**PA3461, Osmoprotectant NAGGN system M42 family peptidase, Pseudomonas aeruginosa**

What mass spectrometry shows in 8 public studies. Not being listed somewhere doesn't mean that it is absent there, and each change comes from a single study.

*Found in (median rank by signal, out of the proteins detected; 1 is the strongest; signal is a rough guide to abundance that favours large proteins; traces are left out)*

* cultured cells; no. 1300 of 2800 (7 studies, 720 to 2000)

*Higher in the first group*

* hydrogen peroxide (2 h) vs untreated 2 h control [Pseudomonas aeruginosa clinical isolate LESB58 grown in cation-adjusted Mueller-Hinton broth]: 2.1× (n=4)
* carbenicillin (4 h) vs untreated 4 h control [Pseudomonas aeruginosa clinical isolate LESB58 grown in cation-adjusted Mueller-Hinton broth]: 2× (n=4)

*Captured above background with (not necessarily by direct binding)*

* DXPS-ABP 1 adduct pull-down vs biotin control [pull-downs from Pseudomonas aeruginosa PAO1 lysate with immobilized DXPS-ABP 1 adducts]: 2.4× (n=3, technical repeats)